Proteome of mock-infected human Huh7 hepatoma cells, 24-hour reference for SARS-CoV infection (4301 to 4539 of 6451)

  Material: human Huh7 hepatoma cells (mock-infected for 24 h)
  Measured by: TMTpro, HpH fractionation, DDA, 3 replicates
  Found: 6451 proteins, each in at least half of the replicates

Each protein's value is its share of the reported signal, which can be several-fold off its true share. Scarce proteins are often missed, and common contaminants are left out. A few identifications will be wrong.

MTMR14: 22 ppm; SRGAP2: 22 ppm; CD151: 22 ppm; ITPR3: 22 ppm; NEDD4: 22 ppm; FLYWCH2: 22 ppm; GCAT: 22 ppm; MBD2: 22 ppm; PDZD8: 22 ppm; TSR2: 22 ppm; MYLK: 22 ppm; MFN1: 22 ppm; KPNA4: 22 ppm; EZH2: 22 ppm; INPP5A: 22 ppm; MLF2: 22 ppm; HGH1: 22 ppm; ARHGAP29: 22 ppm; KLHL7: 22 ppm.
POLR3E: 22 ppm; ELP6: 22 ppm; TSEN34: 22 ppm; SMG1: 22 ppm; MLH1: 22 ppm; UBAP1: 22 ppm; DHX57: 22 ppm; C8orf82: 22 ppm; MNAT1: 22 ppm; UBP1: 22 ppm; KDM4A: 22 ppm; VAMP7: 22 ppm; SLC39A10: 22 ppm; STMN4: 22 ppm; CBR4: 22 ppm; ZBTB10: 22 ppm; ANAPC2: 22 ppm; MEX3A: 22 ppm; EXD2: 22 ppm.
STX17: 22 ppm; KDELR2: 22 ppm; LNPEP: 22 ppm; SLC12A9: 22 ppm; TMEM115: 22 ppm; LDAH: 22 ppm; PRPF18: 22 ppm; UBE2T: 21 ppm; SLC25A6: 21 ppm; AGMO: 21 ppm; NFYA: 21 ppm; CEP43: 21 ppm; MTIF3: 21 ppm; C4A: 21 ppm; SURF1: 21 ppm; GLIPR2: 21 ppm; ATG4B: 21 ppm; CMBL: 21 ppm; MRFAP1: 21 ppm.
ACTR6: 21 ppm; PTPRA: 21 ppm; POLD3: 21 ppm; CTU2: 21 ppm; FMC1: 21 ppm; TRMT1: 21 ppm; COX18: 21 ppm; ERRFI1: 21 ppm; COMMD3: 21 ppm; PAWR: 21 ppm; ZFC3H1: 21 ppm; POMK: 21 ppm; USP34: 21 ppm; CHD3: 21 ppm; ZFYVE9: 21 ppm; SRA1: 21 ppm; WDR59: 21 ppm; BRD8: 21 ppm; RIOK2: 21 ppm.
CASP2: 21 ppm; PEX13: 21 ppm; CCDC117: 21 ppm; HAUS8: 21 ppm; B4GALT1: 21 ppm; OSBPL2: 21 ppm; ACTR1B: 21 ppm; MED6: 21 ppm; CCDC43: 21 ppm; SARAF: 21 ppm; RAB29: 21 ppm; GAN: 21 ppm; IRF2BPL: 21 ppm; MTHFS: 21 ppm; LPCAT3: 21 ppm; S100A9: 21 ppm; PLEKHG3: 21 ppm; SREK1: 21 ppm; POLB: 21 ppm.
DERPC: 21 ppm; FOXP4: 21 ppm; FUCA1: 21 ppm; MTG1: 21 ppm; PLEKHJ1: 21 ppm; SNX15: 21 ppm; VPS4B: 21 ppm; SLX9: 21 ppm; UBQLN4: 21 ppm; TYRO3: 21 ppm; RSL24D1: 21 ppm; TBC1D9B: 21 ppm; NRCAM: 21 ppm; TMEM237: 21 ppm; GLRX: 21 ppm; POLR3C: 21 ppm; STARD3NL: 21 ppm; RNF214: 21 ppm; TTC9C: 21 ppm.
ITCH: 21 ppm; NAT8: 21 ppm; PHF23: 21 ppm; LRSAM1: 21 ppm; DOHH: 21 ppm; INO80: 21 ppm; MRM1: 21 ppm; WRN: 21 ppm; ZCRB1: 21 ppm; SLC6A11: 21 ppm; SNRPE: 20 ppm; ALG11: 20 ppm; INTS2: 20 ppm; TOMM40L: 20 ppm; ASRGL1: 20 ppm; NTMT1: 20 ppm; GSE1: 20 ppm; ALPI: 20 ppm; JAG1: 20 ppm.
SMAP1: 20 ppm; KIF15: 20 ppm; PGPEP1: 20 ppm; ERBB2: 20 ppm; TP53BP2: 20 ppm; SLC1A4: 20 ppm; WASF2: 20 ppm; SMG9: 20 ppm; MAP2K4: 20 ppm; GLT8D1: 20 ppm; DHRS1: 20 ppm; TAF6L: 20 ppm; HDDC3: 20 ppm; ZNF217: 20 ppm; UBE2V1: 20 ppm; GINS1: 20 ppm; FAM83D: 20 ppm; IGSF8: 20 ppm; UHRF2: 20 ppm.
LIMD1: 20 ppm; APAF1: 20 ppm; SAAL1: 20 ppm; IKBKG: 20 ppm; MRPL23: 20 ppm; GPAM: 20 ppm; TRAF4: 20 ppm; GALNT4: 20 ppm; DPY19L3: 20 ppm; SERPINI1: 20 ppm; ZNF800: 20 ppm; CRELD1: 20 ppm; AKR1C2: 20 ppm; ARHGEF12: 20 ppm; PDP2: 20 ppm; BRDT: 20 ppm; PAFAH2: 20 ppm; PCDHB3: 20 ppm; PPP1CC: 20 ppm.
PDE4DIP: 20 ppm; KHDC4: 20 ppm; KMT2B: 20 ppm; RABL6: 20 ppm; GSK3B: 20 ppm; COMMD4: 20 ppm; SMARCD3: 20 ppm; MED27: 20 ppm; FTSJ1: 20 ppm; STK38: 20 ppm; SHOC2: 20 ppm; TENT4B: 20 ppm; BABAM2: 20 ppm; STIM2: 20 ppm; OCLN: 20 ppm; HMMR: 20 ppm; TUBA1C: 20 ppm; REPIN1: 20 ppm; GSTM2: 20 ppm.
P3H4: 20 ppm; NAGPA: 19 ppm; MAT1A: 19 ppm; CBFB: 19 ppm; DCAF16: 19 ppm; SDHD: 19 ppm; POLR3D: 19 ppm; ZNF516: 19 ppm; HMGXB4: 19 ppm; ARL6IP4: 19 ppm; TMEM41A: 19 ppm; ZCCHC4: 19 ppm; VMA12: 19 ppm; MPRIP: 19 ppm; HEATR5B: 19 ppm; SNX8: 19 ppm; SEPTIN8: 19 ppm; SLAIN2: 19 ppm; CTDP1: 19 ppm.
GIT1: 19 ppm; JMJD1C: 19 ppm; RALGAPA2: 19 ppm; PCSK6: 19 ppm; SPNS1: 19 ppm; HAX1: 19 ppm; PHKG2: 19 ppm; SCAF1: 19 ppm; EXOSC9: 19 ppm; CRACD: 19 ppm; SSR3: 19 ppm; MCUR1: 19 ppm; PSMG3: 19 ppm; MECP2: 19 ppm; TMCC1: 19 ppm; YIPF2: 19 ppm; GNB1: 19 ppm; DHX35: 19 ppm; MRPS14: 19 ppm.
PPP3R1: 19 ppm; DNM1: 19 ppm; EML2: 19 ppm; USP13: 19 ppm; DEGS1: 19 ppm; PCGF6: 19 ppm; WBP4: 19 ppm; VMP1: 19 ppm; PPP1R9A: 19 ppm; MTARC2: 19 ppm; TAPT1: 19 ppm.